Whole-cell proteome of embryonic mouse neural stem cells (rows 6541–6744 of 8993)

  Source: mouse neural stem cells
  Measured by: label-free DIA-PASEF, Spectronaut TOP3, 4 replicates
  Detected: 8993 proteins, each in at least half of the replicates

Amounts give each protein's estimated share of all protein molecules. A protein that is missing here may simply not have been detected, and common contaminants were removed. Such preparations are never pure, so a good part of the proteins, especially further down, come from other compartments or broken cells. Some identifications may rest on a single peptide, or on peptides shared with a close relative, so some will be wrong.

rank	gene	accession	protein	abundance (ppm)	found in	known location
6541	Ormdl2	Q9CQZ0	ORM1-like protein 2	13	4/4	endoplasmic reticulum
6542	Znf511	Q6P0X2	Zinc finger protein 511	13	4/4	nucleus
6543	Bbs1	Q3V3N7	BBSome complex member BBS1	13	4/4	cell projection and cilium membrane
6544	Adarb1	Q91ZS8	Double-stranded RNA-specific editase 1	13	4/4	nucleus and nucleolus
6545	Tp53	P02340	Cellular tumor antigen p53	13	4/4	cytoplasm and nucleus
6546	Espl1	P60330	Separin	13	4/4	cytoplasm and nucleus
6547	Hrob	Q32P12	Homologous recombination OB-fold protein	13	4/4	nucleus and chromosome
6548	Sema4c	Q64151	Semaphorin-4C	13	4/4	postsynaptic density membrane and cytoplasmic vesicle
6549	Lin28b	Q45KJ6	Protein lin-28 homolog B	13	3/4	nucleus and nucleolus
6550	Mrpl52	Q9D0Y8	Large ribosomal subunit protein mL52	13	4/4	mitochondrion
6551	Wars2	Q9CYK1	Tryptophan--tRNA ligase, mitochondrial	13	4/4	mitochondrion
6552	Msantd4	Q91YU3	Myb/SANT-like DNA-binding domain-containing protein 4	13	4/4	
6553	Fam118a	Q91YN1	Protein FAM118A	13	4/4	membrane
6554	Zfyve21	Q8VCM3	Zinc finger FYVE domain-containing protein 21	13	4/4	cell junction and focal adhesion
6555	Donson	Q9QXP4	Protein downstream neighbor of Son	13	4/4	nucleus
6556	Azi2	Q9QYP6	5-azacytidine-induced protein 2	12	4/4	cytoplasm
6557	Marf1	Q8BJ34	Meiosis regulator and mRNA stability factor 1	12	4/4	peroxisome
6558	Brd9	Q3UQU0	Bromodomain-containing protein 9	12	4/4	nucleus
6559	Arhgap18	Q8K0Q5	Rho GTPase-activating protein 18	12	4/4	cytoplasm
6560	Poc5	Q9DBS8	Centrosomal protein POC5	12	4/4	cytoplasm and cytoskeleton
6561	Cav1	P49817	Caveolin-1	12	4/4	Golgi and cell membrane
6562	Dtna	Q9D2N4	Dystrobrevin alpha	12	4/4	cytoplasm and synapse
6563	Dact3	Q0PHV7	Dapper homolog 3	12	4/4	
6564	Cd276	Q8VE98	CD276 antigen	12	4/4	membrane
6565	Lmo4	P61969	LIM domain transcription factor LMO4	12	4/4	
6566	Pick1	Q62083	PRKCA-binding protein	12	4/4	cytoplasm and perinuclear region
6567	Ccdc15	Q8C9M2	Coiled-coil domain-containing protein 15	12	4/4	cytoplasm and cytoskeleton
6568	Reep4	Q8K072	Receptor expression-enhancing protein 4	12	4/4	endoplasmic reticulum
6569	Cldn5	O54942	Claudin-5	12	4/4	cell junction and tight junction
6570	Gprasp2	Q8BUY8	G-protein coupled receptor-associated sorting protein 2	12	4/4	
6571	Eid2	Q6X7S9	EP300-interacting inhibitor of differentiation 2	12	4/4	nucleus
6572	Atg13	Q91YI1	Autophagy-related protein 13	12	4/4	cytoplasm and cytosol
6573	Rad51b	O35719	DNA repair protein RAD51 homolog 2	12	4/4	nucleus
6574	Pacc1	Q9D771	Proton-activated chloride channel	12	4/4	cell membrane
6575	Ankrd40	Q5SUE8	Ankyrin repeat domain-containing protein 40	12	4/4	
6576	Upp1	P52624	Uridine phosphorylase 1	12	4/4	
6577	Lpar2	Q9JL06	Lysophosphatidic acid receptor 2	12	4/4	cell surface and cell membrane
6578	Kdm6b	Q5NCY0	Lysine-specific demethylase 6B	12	4/4	nucleus
6579	Rbak	Q8BQC8	RB-associated KRAB zinc finger protein	12	4/4	nucleus
6580	Pfkfb4	Q6DTY7	6-phosphofructo-2-kinase/fructose-2,6-bisphosphatase 4	12	4/4	
6581	Mrm2	Q9CPY0	rRNA methyltransferase 2, mitochondrial	12	4/4	mitochondrion
6582	Rmi1	Q9D4G9	RecQ-mediated genome instability protein 1	12	4/4	nucleus
6583	Fbxo33	Q8VE08	F-box only protein 33	12	4/4	
6584	Calb1	P12658	Calbindin	12	4/4	
6585	Rev3l	Q61493	DNA polymerase zeta catalytic subunit	12	4/4	nucleus
6586	Tesk2	Q8VCT9	Dual specificity testis-specific protein kinase 2	12	4/4	nucleus
6587	Rnf187	Q8BFX1	E3 ubiquitin-protein ligase RNF187	12	4/4	cytoplasm and nucleus
6588	Aim2	Q91VJ1	Interferon-inducible protein AIM2	12	4/4	cytoplasm and inflammasome
6589	Kalrn	A2CG49	Kalirin	12	4/4	cytoplasm and cytoskeleton
6590	Mbnl3	Q8R003	Muscleblind-like protein 3	12	4/4	nucleus and cytoplasm
6591	Sfxn5	Q925N0	Sideroflexin-5	12	4/4	mitochondrion
6592	Usp45	Q8K387	Ubiquitin carboxyl-terminal hydrolase 45	12	4/4	photoreceptor inner segment and cytoplasm
6593	Nipa1	Q8BHK1	Magnesium transporter NIPA1	12	4/4	cell membrane and early endosome
6594	Rell1	Q8K2J7	RELT-like protein 1	12	4/4	cell membrane
6595	Kmt2d	Q6PDK2	Histone-lysine N-methyltransferase 2D	12	4/4	nucleus
6596	Rai1	Q61818	Retinoic acid-induced protein 1	12	4/4	cytoplasm and nucleus
6597	Fam241a	Q9CZL2	Uncharacterized protein FAM241A	12	4/4	membrane
6598	Snip1	Q8BIZ6	Smad nuclear-interacting protein 1	12	4/4	nucleus
6599	Herpud2	Q9JJC9	Homocysteine-responsive endoplasmic reticulum-resident ubiquitin-like domain member 2 protein	12	4/4	membrane
6600	Itga1	Q3V3R4	Integrin alpha-1	12	4/4	membrane
6601	Plppr1	Q8BFZ2	Phospholipid phosphatase-related protein type 1	12	4/4	cell membrane and cell projection
6602	Thra	P63058	Thyroid hormone receptor alpha	12	4/4	nucleus and cytoplasm
6603	Neu1	O35657	Sialidase-1	12	4/4	lysosome and cell membrane
6604	Daglb	Q91WC9	Diacylglycerol lipase-beta	12	4/4	cell membrane
6605	Smpd1	Q04519	Sphingomyelin phosphodiesterase	12	4/4	lysosome and lipid droplet
6606	Sco2	Q8VCL2	Protein SCO2 homolog, mitochondrial	12	4/4	mitochondrion
6607	Frmd4b	Q920B0	FERM domain-containing protein 4B	12	4/4	cytoplasm and cytoskeleton
6608	Ankrd52	Q8BTI7	Serine/threonine-protein phosphatase 6 regulatory ankyrin repeat subunit C	12	4/4	
6609	Mpped1	Q91ZG2	Metallophosphoesterase domain-containing protein 1	12	4/4	
6610	Gpam	Q61586	Glycerol-3-phosphate acyltransferase 1, mitochondrial	12	4/4	mitochondrion
6611	Diras1	Q91Z61	GTP-binding protein Di-Ras1	12	3/4	cell membrane
6612	Ptpn4	Q9WU22	Tyrosine-protein phosphatase non-receptor type 4	12	4/4	cell membrane and cytoplasm
6613	Trappc10	Q3TLI0	Trafficking protein particle complex subunit 10	12	4/4	Golgi
6614	Creg1	O88668	Protein CREG1	12	4/4	secreted
6615	Dnajb14	Q149L6	DnaJ homolog subfamily B member 14	12	4/4	endoplasmic reticulum and nucleus
6616	Pdpn	Q62011	Podoplanin	12	4/4	membrane and cell projection
6617	Aplp2	Q06335	Amyloid beta precursor like protein 2	12	4/4	cell membrane and nucleus
6618	Alkbh2	Q6P6J4	DNA oxidative demethylase ALKBH2	12	4/4	nucleus and nucleolus
6619	Ctxn1	Q8K129	Cortexin-1	12	4/4	membrane
6620	Mmab	Q9D273	Corrinoid adenosyltransferase MMAB	12	4/4	mitochondrion
6621	Gtf3c6	Q9D8P7	General transcription factor 3C polypeptide 6	12	4/4	nucleus
6622	Snx33	Q4VAA7	Sorting nexin-33	12	4/4	cytoplasm and cytosol
6623	Rras	P10833	Ras-related protein R-Ras	12	4/4	cell membrane
6624	Lrrc45	Q8CIM1	Leucine-rich repeat-containing protein 45	12	4/4	cytoplasm and cytoskeleton
6625	Fezf2	Q9ESP5	Fez family zinc finger protein 2	12	4/4	nucleus
6626	Rrp36	Q3UFY0	Ribosomal RNA processing protein 36 homolog	12	4/4	nucleus and nucleolus
6627	Wrap73	Q9JM98	WD repeat-containing protein WRAP73	12	4/4	cytoplasm and cytoskeleton
6628	Manbal	Q9D8X0	Protein MANBAL	12	4/4	membrane
6629	Pinx1	Q9CZX5	PIN2/TERF1-interacting telomerase inhibitor 1	12	4/4	nucleus and nucleolus
6630	Ndst1	Q3UHN9	Bifunctional heparan sulfate N-deacetylase/N-sulfotransferase 1	12	4/4	Golgi
6631	Fbxl17	Q9QZN1	F-box/LRR-repeat protein 17	12	4/4	cytoplasm and nucleus
6632	Ifi30	Q9ESY9	Gamma-interferon-inducible lysosomal thiol reductase	12	4/4	secreted and lysosome
6633	Napb	P28663	Beta-soluble NSF attachment protein	12	4/4	membrane
6634	Chfr	Q810L3	E3 ubiquitin-protein ligase CHFR	12	4/4	nucleus and pml body
6635	Znf32	Q80V23	Zinc finger protein 32	12	4/4	nucleus
6636	Chka	O54804	Choline kinase alpha	12	4/4	cytoplasm and cytosol
6637	Mlxip	Q2VPU4	MLX-interacting protein	12	4/4	cytoplasm and nucleus
6638	Ctsl	P06797	Procathepsin L	12	4/4	lysosome and apical cell membrane
6639	Sipa1l2	Q80TE4	Signal-induced proliferation-associated 1-like protein 2	12	4/4	
6640	Braf	P28028	Serine/threonine-protein kinase B-raf	12	4/4	nucleus and cytoplasm
6641	Wwc1	Q5SXA9	Protein KIBRA	12	4/4	cytoplasm and perinuclear region
6642	Tmem35b	Q3U0Y2	Transmembrane protein 35B	12	4/4	membrane
6643	Bex1	Q9R224	Protein BEX1	12	4/4	nucleus and cytoplasm
6644	Enkd1	Q7TSV9	Enkurin domain-containing protein 1	12	4/4	cytoplasm and cytoskeleton
6645	Flot1	O08917	Flotillin-1	12	4/4	cell membrane and endosome
6646	Stk26	Q99JT2	Serine/threonine-protein kinase 26	12	4/4	cytoplasm and Golgi
6647	Pogk	Q80TC5	Pogo transposable element with KRAB domain	12	4/4	nucleus
6648	P01864	P01864	Ig gamma-2A chain C region secreted form	12	3/4	secreted
6649	Abraxas1	Q8BPZ8	BRCA1-A complex subunit Abraxas 1	12	4/4	nucleus
6650	Cars2	Q8BYM8	Probable cysteine--tRNA ligase, mitochondrial	12	4/4	mitochondrion
6651	Sec22a	Q8BH47	Vesicle-trafficking protein SEC22a	12	4/4	endoplasmic reticulum
6652	Rspo3	Q2TJ95	R-spondin-3	12	4/4	secreted
6653	Nectin3	Q9JLB9	Nectin-3	12	4/4	cell membrane and postsynaptic cell membrane
6654	Cdk17	Q8K0D0	Cyclin-dependent kinase 17	12	4/4	
6655	Adgrl1	Q80TR1	Adhesion G protein-coupled receptor L1	12	4/4	cell membrane and cell projection
6656	Lysmd1	Q9D0E3	LysM and putative peptidoglycan-binding domain-containing protein 1	12	4/4	
6657	Slc25a29	Q8BL03	Mitochondrial basic amino acids transporter	12	4/4	mitochondrion
6658	Cep112	Q5PR68	Centrosomal protein of 112 kDa	12	4/4	cytoplasm and cytoskeleton
6659	Fbxl16	A2RT62	F-box/LRR-repeat protein 16	12	4/4	
6660	Zbed4	Q80WQ9	Zinc finger BED domain-containing protein 4	12	4/4	cytoplasm and nucleus
6661	Osbpl5	Q9ER64	Oxysterol-binding protein-related protein 5	12	4/4	endoplasmic reticulum
6662	Atrnl1	Q6A051	Attractin-like protein 1	12	4/4	cell membrane
6663	Prag1	Q571I4	Inactive tyrosine-protein kinase PRAG1	12	4/4	cytoplasm and nucleus
6664	Mettl25	Q6NXH8	Probable methyltransferase-like protein 25	12	4/4	
6665	R3hdm2	Q80TM6	R3H domain-containing protein 2	12	4/4	nucleus
6666	Ttc9b	Q9D6E4	Tetratricopeptide repeat protein 9B	12	4/4	
6667	Yipf6	Q8BR70	Protein YIPF6	12	4/4	Golgi
6668	Syce2	Q505B8	Synaptonemal complex central element protein 2	12	4/4	nucleus and chromosome
6669	Pgghg	Q8BP56	Protein-glucosylgalactosylhydroxylysine glucosidase	12	4/4	
6670	Lama4	P97927	Laminin subunit alpha-4	12	4/4	secreted and extracellular space
6671	Rnf41	Q8BH75	E3 ubiquitin-protein ligase NRDP1	12	4/4	
6672	Raver2	Q7TPD6	Ribonucleoprotein PTB-binding 2	12	4/4	nucleus and cytoplasm
6673	Phaf1	Q922R1	Phagosome assembly factor 1	12	4/4	cytoplasm and preautophagosomal structure
6674	Tmem163	Q8C996	Transmembrane protein 163	12	4/4	cytoplasmic vesicle and secretory vesicle
6675	Csnk1g3	Q8C4X2	Casein kinase I isoform gamma-3	12	4/4	cytoplasm
6676	Neil3	Q8K203	Endonuclease 8-like 3	12	4/4	nucleus and chromosome
6677	Pomgnt2	Q8BW41	Protein O-linked-mannose beta-1,4-N-acetylglucosaminyltransferase 2	12	4/4	endoplasmic reticulum
6678	Sh3bp1	P55194	SH3 domain-binding protein 1	12	4/4	cell projection and cell junction
6679	Stat4	P42228	Signal transducer and activator of transcription 4	12	4/4	cytoplasm and nucleus
6680	H6pd	Q8CFX1	GDH/6PGL endoplasmic bifunctional protein	12	4/4	endoplasmic reticulum
6681	Actr6	Q9D864	Actin-related protein 6	12	4/4	cytoplasm and cytoskeleton
6682	Q9CRC3	Q9CRC3	UPF0235 protein C15orf40 homolog	12	4/4	
6683	Alkbh7	Q9D6Z0	Alpha-ketoglutarate-dependent dioxygenase alkB homolog 7, mitochondrial	12	4/4	mitochondrion
6684	Ccne1	Q61457	G1/S-specific cyclin-E1	12	4/4	nucleus
6685	Card11	Q8CIS0	Caspase recruitment domain-containing protein 11	12	4/4	cytoplasm and membrane raft
6686	Arid4a	F8VPQ2	AT-rich interactive domain-containing protein 4A	12	4/4	nucleus
6687	Trim37	Q6PCX9	E3 ubiquitin-protein ligase TRIM37	12	4/4	chromosome and cytoplasm
6688	Naa38	Q9D2U5	N-alpha-acetyltransferase 38, NatC auxiliary subunit	12	4/4	cytoplasm and nucleus
6689	Mettl15	Q9DCL4	12S rRNA N(4)-cytidine methyltransferase METTL15	12	4/4	mitochondrion
6690	Ccnl1	Q52KE7	Cyclin-L1	12	4/4	nucleus and nucleoplasm
6691	Itm2a	Q61500	Integral membrane protein 2A	12	4/4	membrane
6692	Hey1	Q9WV93	Hairy/enhancer-of-split related with YRPW motif protein 1	12	4/4	nucleus
6693	Bcdin3d	Q91YP1	RNA 5'-monophosphate methyltransferase	12	4/4	cytoplasm
6694	Pcgf6	Q99NA9	Polycomb group RING finger protein 6	12	4/4	nucleus
6695	Cep63	Q3UPP8	Centrosomal protein of 63 kDa	12	4/4	cytoplasm and cytoskeleton
6696	Phlpp2	Q8BXA7	PH domain leucine-rich repeat-containing protein phosphatase 2	12	4/4	cytoplasm and membrane
6697	Maf1	Q9D0U6	Repressor of RNA polymerase III transcription MAF1 homolog	12	4/4	nucleus and cytoplasm
6698	Bicra	F8VPZ9	BRD4-interacting chromatin-remodeling complex-associated protein	12	4/4	nucleus
6699	Ankrd49	Q8VE42	Ankyrin repeat domain-containing protein 49	12	4/4	nucleus
6700	Chn2	Q80XD1	Beta-chimaerin	12	4/4	membrane
6701	Sfmbt1	Q9JMD1	Scm-like with four MBT domains protein 1	12	4/4	nucleus
6702	Pex26	Q8BGI5	Peroxisome assembly protein 26	12	4/4	peroxisome
6703	Sntb2	Q61235	Beta-2-syntrophin	12	4/4	membrane and cytoplasmic vesicle
6704	Calcoco1	Q8CGU1	Calcium-binding and coiled-coil domain-containing protein 1	12	4/4	cytoplasm and nucleus
6705	Pex12	Q8VC48	Peroxisome assembly protein 12	12	4/4	peroxisome
6706	Cry2	Q9R194	Cryptochrome-2	12	4/4	cytoplasm and nucleus
6707	Mtbp	Q8BJS8	Mdm2-binding protein	12	4/4	
6708	Suox	Q8R086	Sulfite oxidase, mitochondrial	12	4/4	mitochondrion
6709	Rgs3	Q9DC04	Regulator of G-protein signaling 3	12	4/4	cytoplasm and cell membrane
6710	Stom	P54116	Stomatin	12	4/4	cell membrane and cytoplasm
6711	Rab4b	Q91ZR1	Ras-related protein Rab-4B	12	4/4	cell membrane and early endosome membrane
6712	Lrp12	Q8BUJ9	Low-density lipoprotein receptor-related protein 12	12	4/4	membrane and coated pit
6713	Ralgapa2	A3KGS3	Ral GTPase-activating protein subunit alpha-2	12	4/4	cytoplasm
6714	Taf1c	Q6PDZ2	TATA box-binding protein-associated factor RNA polymerase I subunit C	12	4/4	nucleus and nucleolus
6715	Mtss2	Q6P9S0	Protein MTSS 2	12	4/4	cytoplasm and cell projection
6716	Znf787	Q8BIF9	Zinc finger protein 787	12	4/4	nucleus
6717	Setbp1	Q9Z180	SET-binding protein	12	4/4	nucleus
6718	Siae	P70665	Sialate O-acetylesterase	12	4/4	lysosome and cytoplasm
6719	Med26	Q7TN02	Mediator of RNA polymerase II transcription subunit 26	12	4/4	nucleus
6720	Agpat5	Q9D1E8	1-acyl-sn-glycerol-3-phosphate acyltransferase epsilon	12	4/4	endoplasmic reticulum and nucleus
6721	Sclt1	G5E861	Sodium channel and clathrin linker 1	12	4/4	cytoplasm and cytoskeleton
6722	Tsc22d3	Q9Z2S7	TSC22 domain family protein 3	12	4/4	cytoplasm and nucleus
6723	R3hdm4	Q4VBF2	R3H domain-containing protein 4	12	4/4	nucleus
6724	Brwd1	Q921C3	Bromodomain and WD repeat-containing protein 1	12	4/4	cytoplasm and nucleus
6725	Smtn	Q921U8	Smoothelin	12	4/4	cytoplasm and cytoskeleton
6726	Cep135	Q6P5D4	Centrosomal protein of 135 kDa	12	4/4	cytoplasm and cytoskeleton
6727	Rpusd3	Q14AI6	Mitochondrial mRNA pseudouridine synthase Rpusd3	12	4/4	mitochondrion
6728	Cd248	Q91V98	Endosialin	12	4/4	membrane
6729	Miga1	Q4QQM5	Mitoguardin 1	12	4/4	mitochondrion
6730	Aplp1	Q03157	Amyloid beta precursor like protein 1	12	4/4	cell membrane and cytoplasm
6731	Hs6st2	Q80UW0	Heparan-sulfate 6-O-sulfotransferase 2	12	4/4	membrane
6732	Rims2	Q9EQZ7	Regulating synaptic membrane exocytosis protein 2	12	4/4	synapse and synaptosome
6733	Atp6v0c	P63082	V-type proton ATPase 16 kDa proteolipid subunit c	12	4/4	cytoplasmic vesicle and clathrin-coated vesicle membrane
6734	Bclaf3	A2AG58	BCLAF1 and THRAP3 family member 3	12	4/4	mitochondrion
6735	Serinc2	Q8K0E7	Serine incorporator 2	12	4/4	cell membrane
6736	Hapln1	Q9QUP5	Hyaluronan and proteoglycan link protein 1	12	4/4	secreted and extracellular space
6737	Tspan9	Q8BJU2	Tetraspanin-9	12	4/4	membrane
6738	Tm7sf2	Q71KT5	Delta(14)-sterol reductase TM7SF2	12	4/4	endoplasmic reticulum and microsome membrane
6739	Abcb6	Q9DC29	ATP-binding cassette sub-family B member 6	12	4/4	cell membrane and mitochondrion
6740	Foxp4	Q9DBY0	Forkhead box protein P4	12	4/4	nucleus
6741	Vps72	Q62481	Vacuolar protein sorting-associated protein 72 homolog	12	4/4	nucleus
6742	Slc16a13	Q8CE94	Monocarboxylate transporter 13	12	4/4	Golgi and cell membrane
6743	Ehd2	Q8BH64	EH domain-containing protein 2	12	4/4	cell membrane and membrane
6744	Ears2	Q9CXJ1	Nondiscriminating glutamyl-tRNA synthetase EARS2, mitochondrial	12	4/4	mitochondrion